## Proximity partners of TRIM52 versus a GFP control in epoxomicin-treated human RKO cells (TurboID) (rows 1–221 of 442)

TRIM52 is a human E3 ubiquitin ligase that is degraded by the proteasome within minutes and has been linked to DNA repair. RKO colon carcinoma cells expressing doxycycline-inducible TurboID-TRIM52 or TurboID-EGFP were treated for 4 h with the proteasome inhibitor epoxomicin (10 µM) to stabilise TRIM52, then given a 15-minute biotin pulse. Biotinylated proteins were captured on streptavidin beads under denaturing conditions and quantified label-free. Because both cell lines received the same drug, proteins enriched over the EGFP fusion mark the neighbourhood of stabilised TRIM52.

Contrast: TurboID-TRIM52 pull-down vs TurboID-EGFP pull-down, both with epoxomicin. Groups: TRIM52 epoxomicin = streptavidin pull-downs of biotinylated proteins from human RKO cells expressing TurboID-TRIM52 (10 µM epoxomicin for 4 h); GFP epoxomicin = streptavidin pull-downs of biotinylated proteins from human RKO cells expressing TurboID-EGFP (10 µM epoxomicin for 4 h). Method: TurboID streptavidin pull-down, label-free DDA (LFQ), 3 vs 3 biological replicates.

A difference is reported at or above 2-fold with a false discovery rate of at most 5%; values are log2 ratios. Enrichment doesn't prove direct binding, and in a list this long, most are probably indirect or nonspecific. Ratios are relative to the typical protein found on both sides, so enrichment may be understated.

Of 3360 proteins compared, 442 were enriched.

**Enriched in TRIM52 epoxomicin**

| gene | protein name | log2 ratio | replicates agreeing |
| --- | --- | --- | --- |
| TRIM52 | E3 ubiquitin-protein ligase TRIM52 | +12.9 | 3/3 |
| POLDIP3 | Polymerase delta-interacting protein 3 | +6.3 | 3/3 |
| ZNF551 | Zinc finger protein 551 | +5.6 | 3/3 |
| NEIL3 | Endonuclease 8-like 3 | +5.2 | 3/3 |
| TANC1 | Protein TANC1 | +5.2 | 3/3 |
| TRIM33 | E3 ubiquitin-protein ligase TRIM33 | +5.0 | 3/3 |
| KDM5B | Lysine-specific demethylase 5B | +5.0 | 3/3 |
| ZBED5 | Zinc finger BED domain-containing protein 5 | +4.9 | 3/3 |
| ZNF462 | Zinc finger protein 462 | +4.8 | 3/3 |
| PTOV1 | Prostate tumor-overexpressed gene 1 protein | +4.7 | 3/3 |
| MDM2 | E3 ubiquitin-protein ligase Mdm2 | +4.5 | 3/3 |
| BCORL1 | BCL-6 corepressor-like protein 1 | +4.4 | 3/3 |
| ZKSCAN1 | Zinc finger protein with KRAB and SCAN domains 1 | +4.3 | 3/3 |
| SLX4 | Structure-specific endonuclease subunit SLX4 | +4.2 | 3/3 |
| TOR4A | Torsin-4A | +4.2 | 3/3 |
| ZMYND8 | MYND-type zinc finger-containing chromatin reader ZMYND8 | +4.1 | 3/3 |
| SUPT20H | Transcription factor SPT20 homolog | +4.1 | 3/3 |
| TRIM24 | Transcription intermediary factor 1-alpha | +4.1 | 3/3 |
| RNGTT | mRNA-capping enzyme | +4.1 | 3/3 |
| ZNF724 | Zinc finger protein 724 | +4.0 | 3/3 |
| CDC7 | Cell division cycle 7-related protein kinase | +3.9 | 3/3 |
| INTS9 | Integrator complex subunit 9 | +3.9 | 3/3 |
| NFKB2 | Nuclear factor NF-kappa-B p100 subunit | +3.8 | 3/3 |
| ZNF777 | Zinc finger protein 777 | +3.7 | 3/3 |
| ZNF629 | Zinc finger protein 629 | +3.7 | 3/3 |
| ZNF592 | Zinc finger protein 592 | +3.7 | 3/3 |
| MTBP | Mdm2-binding protein | +3.6 | 3/3 |
| NVL | Nuclear valosin-containing protein-like | +3.6 | 3/3 |
| DEPDC1 | DEP domain-containing protein 1A | +3.6 | 3/3 |
| ZNF438 | Zinc finger protein 438 | +3.5 | 3/3 |
| ASPM | Abnormal spindle-like microcephaly-associated protein | +3.5 | 3/3 |
| ZNF451 | E3 SUMO-protein ligase ZNF451 | +3.5 | 3/3 |
| ZNF460 | Zinc finger protein 460 | +3.4 | 3/3 |
| EMSY | BRCA2-interacting transcriptional repressor EMSY | +3.4 | 3/3 |
| TUBGCP5 | Gamma-tubulin complex component 5 | +3.3 | 3/3 |
| HMGXB3 | HMG domain-containing protein 3 | +3.3 | 3/3 |
| ZBTB9 | Zinc finger and BTB domain-containing protein 9 | +3.3 | 3/3 |
| HASPIN | Serine/threonine-protein kinase haspin | +3.3 | 3/3 |
| BAP1 | Ubiquitin carboxyl-terminal hydrolase BAP1 | +3.2 | 3/3 |
| CABIN1 | Calcineurin-binding protein cabin-1 | +3.1 | 3/3 |
| ZNF3 | Zinc finger protein 3 | +3.1 | 3/3 |
| CHTF18 | Chromosome transmission fidelity protein 18 homolog | +3.1 | 3/3 |
| LOC122539214 | Uncharacterized protein | +3.0 | 3/3 |
| DUS3L | tRNA-dihydrouridine(47) synthase [NAD(P)(+)]-like | +2.9 | 3/3 |
| CC2D1A | Coiled-coil and C2 domain-containing protein 1A | +2.9 | 3/3 |
| FBXL3 | F-box/LRR-repeat protein 3 | +2.9 | 3/3 |
| POLK | DNA polymerase kappa | +2.9 | 3/3 |
| LARP1B | La-related protein 1B | +2.9 | 3/3 |
| SEMA3D | Semaphorin-3D | +2.9 | 3/3 |
| JRK | Jerky protein homolog | +2.9 | 3/3 |
| NSMCE4A | Non-structural maintenance of chromosomes element 4 homolog A | +2.8 | 3/3 |
| ZNF430 | Zinc finger protein 430 | +2.8 | 3/3 |
| SNAPC4 | snRNA-activating protein complex subunit 4 | +2.8 | 3/3 |
| ZNF267 | Zinc finger protein 267 | +2.8 | 3/3 |
| RBM33 | RNA-binding protein 33 | +2.8 | 3/3 |
| TUT7 | Terminal uridylyltransferase 7 | +2.8 | 3/3 |
| ASXL2 | Putative Polycomb group protein ASXL2 | +2.8 | 3/3 |
| PRAME | Melanoma antigen preferentially expressed in tumors | +2.8 | 3/3 |
| USP11 | Ubiquitin carboxyl-terminal hydrolase 11 | +2.7 | 3/3 |
| ZNF28 | Zinc finger protein 28 | +2.7 | 3/3 |
| INTS8 | Integrator complex subunit 8 | +2.7 | 3/3 |
| PHF12 | PHD finger protein 12 | +2.7 | 3/3 |
| ZNF180 | Zinc finger protein 180 | +2.7 | 3/3 |
| CCAR2 | Cell cycle and apoptosis regulator protein 2 | +2.6 | 3/3 |
| RESF1 | Retroelement silencing factor 1 | +2.6 | 3/3 |
| SAAL1 | Protein SAAL1 | +2.6 | 3/3 |
| PRIM2 | DNA primase large subunit | +2.6 | 3/3 |
| AATF | Protein AATF | +2.6 | 3/3 |
| BTBD1 | BTB/POZ domain-containing protein 1 | +2.5 | 3/3 |
| BNC2 | Zinc finger protein basonuclin-2 | +2.5 | 3/3 |
| PML | Protein PML | +2.5 | 3/3 |
| ZBTB11 | Zinc finger and BTB domain-containing protein 11 | +2.5 | 3/3 |
| KAT2A | Histone acetyltransferase KAT2A | +2.5 | 3/3 |
| AMBRA1 | Activating molecule in BECN1-regulated autophagy protein 1 | +2.4 | 3/3 |
| CRAMP1 | Protein cramped-like | +2.4 | 3/3 |
| MCM10 | Protein MCM10 homolog | +2.4 | 3/3 |
| BAZ2B | Bromodomain adjacent to zinc finger domain protein 2B | +2.4 | 3/3 |
| YY1AP1 | YY1-associated protein 1 | +2.4 | 3/3 |
| MORC3 | MORC family CW-type zinc finger protein 3 | +2.4 | 3/3 |
| INTS10 | Integrator complex subunit 10 | +2.3 | 3/3 |
| KLHL18 | Kelch-like protein 18 | +2.3 | 3/3 |
| GON4L | GON-4-like protein | +2.3 | 3/3 |
| CSRNP2 | Cysteine/serine-rich nuclear protein 2 | +2.3 | 2/2 |
| BAG5 | BAG family molecular chaperone regulator 5 | +2.3 | 3/3 |
| THAP11 | THAP domain-containing protein 11 | +2.3 | 3/3 |
| PRR14L | Protein PRR14L | +2.3 | 3/3 |
| SENP6 | Sentrin-specific protease 6 | +2.3 | 3/3 |
| SDHA | Succinate dehydrogenase [ubiquinone] flavoprotein subunit, mitochondrial | +2.3 | 3/3 |
| POLR1E | DNA-directed RNA polymerase I subunit RPA49 | +2.3 | 3/3 |
| ERCC4 | DNA repair endonuclease XPF | +2.3 | 3/3 |
| ESCO2 | N-acetyltransferase ESCO2 | +2.2 | 3/3 |
| SPG11 | Spatacsin | +2.2 | 3/3 |
| GTF2IRD1 | General transcription factor II-I repeat domain-containing protein 1 | +2.2 | 3/3 |
| GTSE1 | G2 and S phase-expressed protein 1 | +2.2 | 3/3 |
| BLZF1 | Golgin-45 | +2.2 | 3/3 |
| MAGEF1 | Melanoma-associated antigen F1 | +2.2 | 3/3 |
| MRPL22 | Large ribosomal subunit protein uL22m | +2.2 | 3/3 |
| NDOR1 | NADPH-dependent diflavin oxidoreductase 1 | +2.2 | 3/3 |
| HJURP | Holliday junction recognition protein | +2.2 | 3/3 |
| RAD18 | E3 ubiquitin-protein ligase RAD18 | +2.2 | 3/3 |
| MYO19 | Unconventional myosin-XIX | +2.1 | 3/3 |
| TRIM37 | E3 ubiquitin-protein ligase TRIM37 | +2.1 | 3/3 |
| DTX3L | E3 ubiquitin-protein ligase DTX3L | +2.1 | 3/3 |
| BCOR | BCL-6 corepressor | +2.1 | 3/3 |
| PLEK2 | Pleckstrin-2 | +2.1 | 3/3 |
| ORC4 | Origin recognition complex subunit 4 | +2.1 | 3/3 |
| INTS4 | Integrator complex subunit 4 | +2.1 | 3/3 |
| BARD1 | BRCA1-associated RING domain protein 1 | +2.1 | 3/3 |
| SAP130 | Histone deacetylase complex subunit SAP130 | +2.1 | 3/3 |
| TRIM56 | E3 ubiquitin-protein ligase TRIM56 | +2.1 | 3/3 |
| CEP57 | Centrosomal protein of 57 kDa | +2.0 | 3/3 |
| TBCD | Tubulin-specific chaperone D | +2.0 | 3/3 |
| KDM2B | Lysine-specific demethylase 2B | +2.0 | 3/3 |
| MAP7D3 | MAP7 domain-containing protein 3 | +2.0 | 3/3 |
| USP1 | Ubiquitin carboxyl-terminal hydrolase 1 | +2.0 | 3/3 |
| RNF216 | E3 ubiquitin-protein ligase RNF216 | +2.0 | 3/3 |
| UBR5 | E3 ubiquitin-protein ligase UBR5 | +2.0 | 3/3 |
| MED24 | Mediator of RNA polymerase II transcription subunit 24 | +2.0 | 3/3 |
| PPRC1 | Peroxisome proliferator-activated receptor gamma coactivator-related protein 1 | +2.0 | 3/3 |
| MYCBP2 | E3 ubiquitin-protein ligase MYCBP2 | +2.0 | 3/3 |
| STAG2 | Cohesin subunit SA-2 | +2.0 | 3/3 |
| USP3 | Ubiquitin carboxyl-terminal hydrolase 3 | +2.0 | 3/3 |
| USP22 | Ubiquitin carboxyl-terminal hydrolase 22 | +2.0 | 3/3 |
| ZNF518A | Zinc finger protein 518A | +1.9 | 3/3 |
| E2F8 | Transcription factor E2F8 | +1.9 | 3/3 |
| SBNO2 | Protein strawberry notch homolog 2 | +1.9 | 3/3 |
| CDT1 | DNA replication factor Cdt1 | +1.9 | 3/3 |
| WDR74 | WD repeat-containing protein 74 | +1.9 | 3/3 |
| MELK | Maternal embryonic leucine zipper kinase | +1.9 | 3/3 |
| ZNF268 | Zinc finger protein 268 | +1.9 | 3/3 |
| E2F6 | Transcription factor E2F6 | +1.9 | 3/3 |
| IMP3 | U3 small nucleolar ribonucleoprotein protein IMP3 | +1.9 | 3/3 |
| MAEA | E3 ubiquitin-protein transferase MAEA | +1.9 | 3/3 |
| ELAC2 | Zinc phosphodiesterase ELAC protein 2 | +1.9 | 3/3 |
| SENP3 | Sentrin-specific protease 3 | +1.9 | 3/3 |
| ZNF100 | Zinc finger protein 100 | +1.9 | 3/3 |
| RECQL4 | ATP-dependent DNA helicase Q4 | +1.9 | 3/3 |
| WIZ | Protein Wiz | +1.9 | 3/3 |
| UTP11 | Probable U3 small nucleolar RNA-associated protein 11 | +1.9 | 3/3 |
| LRRC42 | Leucine-rich repeat-containing protein 42 | +1.9 | 3/3 |
| UTP20 | Small subunit processome component 20 homolog | +1.9 | 3/3 |
| SINHCAF | SIN3-HDAC complex-associated factor | +1.8 | 3/3 |
| POLE2 | DNA polymerase epsilon subunit 2 | +1.8 | 3/3 |
| BANP | Protein BANP | +1.8 | 3/3 |
| WRN | Bifunctional 3'-5' exonuclease/ATP-dependent helicase WRN | +1.8 | 3/3 |
| KIAA1586 | E3 SUMO-protein ligase KIAA1586 | +1.8 | 3/3 |
| STYXL1 | Serine/threonine/tyrosine-interacting-like protein 1 | +1.8 | 3/3 |
| SAMHD1 | Deoxynucleoside triphosphate triphosphohydrolase SAMHD1 | +1.8 | 3/3 |
| ATAD5 | ATPase family AAA domain-containing protein 5 | +1.8 | 3/3 |
| CALCOCO2 | Calcium-binding and coiled-coil domain-containing protein 2 | +1.8 | 3/3 |
| REV1 | DNA repair protein REV1 | +1.8 | 3/3 |
| WDR18 | WD repeat-containing protein 18 | +1.8 | 3/3 |
| ECT2 | Protein ECT2 | +1.8 | 3/3 |
| MED14 | Mediator of RNA polymerase II transcription subunit 14 | +1.8 | 3/3 |
| SPRTN | DNA-dependent metalloprotease SPRTN | +1.8 | 3/3 |
| MED12 | Mediator of RNA polymerase II transcription subunit 12 | +1.8 | 3/3 |
| PPP2R1B | Serine/threonine-protein phosphatase 2A 65 kDa regulatory subunit A beta isoform | +1.8 | 3/3 |
| INTS13 | Integrator complex subunit 13 | +1.7 | 3/3 |
| LRRC41 | Leucine-rich repeat-containing protein 41 | +1.7 | 3/3 |
| URB2 | Unhealthy ribosome biogenesis protein 2 homolog | +1.7 | 3/3 |
| ARK2N | Protein ARK2N | +1.7 | 3/3 |
| GIT2 | ARF GTPase-activating protein GIT2 | +1.7 | 3/3 |
| ZGRF1 | 5'-3' DNA helicase ZGRF1 | +1.7 | 3/3 |
| PHF8 | Histone lysine demethylase PHF8 | +1.7 | 3/3 |
| SUMO2 | Small ubiquitin-related modifier 2 | +1.7 | 3/3 |
| HLA-E | HLA class I histocompatibility antigen, alpha chain E | +1.7 | 3/3 |
| UIMC1 | BRCA1-A complex subunit RAP80 | +1.7 | 3/3 |
| RLIM | E3 ubiquitin-protein ligase RLIM | +1.7 | 3/3 |
| BRAT1 | Integrator complex assembly factor BRAT1 | +1.7 | 3/3 |
| NSUN5 | 28S rRNA (cytosine-C(5))-methyltransferase | +1.7 | 3/3 |
| UBN2 | Ubinuclein-2 | +1.7 | 3/3 |
| MYO18A | Unconventional myosin-XVIIIa | +1.7 | 3/3 |
| TEX10 | Testis-expressed protein 10 | +1.7 | 3/3 |
| CLK3 | Dual specificity protein kinase CLK3 | +1.7 | 3/3 |
| ATAD2 | ATPase family AAA domain-containing protein 2 | +1.7 | 3/3 |
| TP73 | Tumor protein p73 | +1.7 | 3/3 |
| INTS1 | Integrator complex subunit 1 | +1.7 | 3/3 |

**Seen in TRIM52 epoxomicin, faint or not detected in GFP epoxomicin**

| gene | protein | replicates detected |
| --- | --- | --- |
| TDP2 | Tyrosyl-DNA phosphodiesterase 2 | 3/3 |
| RPP21 | Ribonuclease P protein subunit p21 | 3/3 |
| SNRK | SNF-related serine/threonine-protein kinase | 3/3 |
| EME1 | Structure-specific endonuclease subunit EME1 | 3/3 |
| CISD2 | CDGSH iron-sulfur domain-containing protein 2 | 3/3 |
| IER2 | Immediate early response gene 2 protein | 3/3 |
| RABEPK | Rab9 effector protein with kelch motifs | 3/3 |
| ZNF131 | Zinc finger protein 131 | 3/3 |
| ZNF251 | Zinc finger protein 251 | 3/3 |
| RAD51 | DNA repair protein RAD51 homolog 1 | 3/3 |
| MIDN | Midnolin | 3/3 |
| GNAI3 | Guanine nucleotide-binding protein G(i) subunit alpha-3 | 3/3 |
| ZNF12 | Zinc finger protein 12 | 3/3 |
| ID3 | DNA-binding protein inhibitor ID-3 | 3/3 |
| BHLHE40 | Class E basic helix-loop-helix protein 40 | 3/3 |
| TOP1MT | DNA topoisomerase I, mitochondrial | 3/3 |
| ZNF664 | Zinc finger protein 664 | 3/3 |
| ERICH1 | Glutamate-rich protein 1 | 3/3 |
| ZXDC | Zinc finger protein ZXDC | 3/3 |
| ZBTB38 | Zinc finger and BTB domain-containing protein 38 | 3/3 |
| DEDD2 | DNA-binding death effector domain-containing protein 2 | 3/3 |
| ZNF473 | Zinc finger protein 473 | 3/3 |
| FBXO45 | F-box/SPRY domain-containing protein 1 | 3/3 |
| LONRF3 | LON peptidase N-terminal domain and RING finger protein 3 | 3/3 |
| ZNF431 | Zinc finger protein 431 | 3/3 |
| ZNF578 | Zinc finger protein 578 | 3/3 |
| CCDC102A | Coiled-coil domain-containing protein 102A | 3/3 |
| KRIT1 | Krev interaction trapped protein 1 | 3/3 |
| TRAIP | E3 ubiquitin-protein ligase TRAIP | 3/3 |
| NSMCE3 | Non-structural maintenance of chromosomes element 3 homolog | 3/3 |
| C5orf34 | Uncharacterized protein C5orf34 | 3/3 |
| MORC2 | ATPase MORC2 | 3/3 |
| FAM216A | Protein FAM216A | 3/3 |
| APTX | Aprataxin | 3/3 |
| POM121C | Nuclear envelope pore membrane protein POM 121C | 3/3 |
| ATF4 | Cyclic AMP-dependent transcription factor ATF-4 | 3/3 |
| TIGAR | Fructose-2,6-bisphosphatase TIGAR | 3/3 |
| NSD3 | Histone-lysine N-methyltransferase NSD3 | 3/3 |
| C20orf96 | Uncharacterized protein C20orf96 | 3/3 |
| ZNF300/ZNF630 | Zinc finger protein 300 | 3/3 |
| RADX | RPA-related protein RADX | 3/3 |
| ZNF850 | Zinc finger protein 850 | 3/3 |
| PHF11 | PHD finger protein 11 | 3/3 |
| ZNF92 | Zinc finger protein 92 | 3/3 |

Several DNA-repair factors are enriched with the TRIM52 fusion: NEIL3, the SLX4 scaffold, and USP1; its partner EME1, RAD51 and TDP2, which removes topoisomerase 2 adducts from DNA, were detected only with TRIM52. MDM2 and its binding partner MTBP also rank high, alongside many zinc-finger and chromatin proteins. TRIM52 itself leads the list because the bait biotinylates itself, and proximity labelling reports neighbours rather than direct binders.